Homo sapiens WASH3P, Putative WAS protein family homolog 3 [C4AMC7]

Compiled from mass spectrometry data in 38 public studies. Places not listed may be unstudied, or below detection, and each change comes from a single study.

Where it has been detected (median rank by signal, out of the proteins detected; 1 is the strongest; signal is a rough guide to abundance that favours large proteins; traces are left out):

* monocyte-derived macrophages | #1900 of 5900 (3 studies, 1400 to 2500)
* head and neck squamous cell carcinoma tumor | #2500 of 9200 (1 study)
* mobilized peripheral blood CD34+ cells | #2500 of 8300 (1 study)
* leukemic stem/progenitor cells | #2400 of 7800 (1 study)
* OVCAR-8 cells | #2200 of 6000 (1 study)
* HFFF2 cells | #2400 of 6700 (1 study)
* motor cortex | #1600 of 3000 (1 study)
* gingival fibroblasts (Homo sapiens with Human alphaherpesvirus 1) | #2300 of 5200 (1 study)
* HFFF2 cells (Homo sapiens with Human betaherpesvirus 5) | #2700 of 6800 (1 study)
* platelets | #2100 of 3800 (2 studies)
* MFM223 and MDA-MB-231 cells | #2900 of 6900 (1 study)
* aortic smooth muscle cells | #2600 of 5300 (1 study)
* bone marrow plasma cells | #2000 of 2800 (1 study)
* spleen | #2200 of 3200 (1 study)
* kidney cortex | #3100 of 6200 (1 study)
* Panc-1 cells | #3200 of 6600 (2 studies, 2900 to 3400)
* cortical organoids | #2700 of 4800 (1 study)
* AMO-1 cells | #3000 of 5300 (1 study)
* DAOY cells | #3600 of 7000 (1 study)
* iPSC-derived cortical neurons | #3000 of 4600 (1 study)
* EBC-1 cells | #3900 of 7100 (1 study)
* MM.1S cells | #3400 of 5400 (1 study)
* HepG2 cells | #3700 of 6100 (2 studies, 3200 to 4100)
* A549 cells | #4200 of 7600 (2 studies, 3900 to 4400)
* MDA-MB-231 cells | #4900 of 9400 (1 study)
* HCT116 cells | #4600 of 8300 (1 study)
* SH-SY5Y cells | #4400 of 7500 (1 study)
* skin | #3700 of 5400 (1 study)
* BE(2)-C cells | #4500 of 7400 (1 study)
* Ishikawa cells | #4400 of 6800 (1 study)

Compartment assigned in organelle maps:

* cytosol | iNeurons

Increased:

* human Ff-I01 iPSCs differentiated into hepatocyte-like cells in 2D culture | day 4 of differentiation vs day 0 iPSCs | 1.7-fold (n=2)

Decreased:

* human Ff-I01 iPSCs differentiated into hepatocyte-like cells in 2D culture | day 13 of differentiation vs day 0 iPSCs | 1.3-fold (n=3)

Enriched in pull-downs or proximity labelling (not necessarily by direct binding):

* streptavidin pull-downs of APEX2-biotinylated proteins from human HEK293 Flp-In cells | DOR-APEX2 pull-down vs cytoplasmic GFP-APEX2 pull-down, both with non-targeting siRNA | 3.3-fold (n=3)
* streptavidin pull-downs of biotinylated proteins from human MRC-5/hTERT lung fibroblasts expressing TurboID fusions | IFNAR1-TurboID vs Lyn11-GFP-TurboID, no IFN-α2 | quantified only in IFNAR1 0 min (n=2)
* streptavidin pull-downs of biotinylated proteins from human MRC-5/hTERT lung fibroblasts expressing TurboID fusions | IFNAR2-TurboID vs Lyn11-GFP-TurboID, no IFN-α2 | quantified only in IFNAR2 0 min (n=3)

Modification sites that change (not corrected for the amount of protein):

* S215 phosphorylation (C4AMC7): human HaCaT cells | 10% serum (10 min) vs untreated | 2.3-fold higher (n=4)
* S215 phosphorylation (C4AMC7): human PANC-1 pancreatic carcinoma cells | vvDD-IL2 vaccinia virus infection vs mock | 1.5-fold higher (n=4)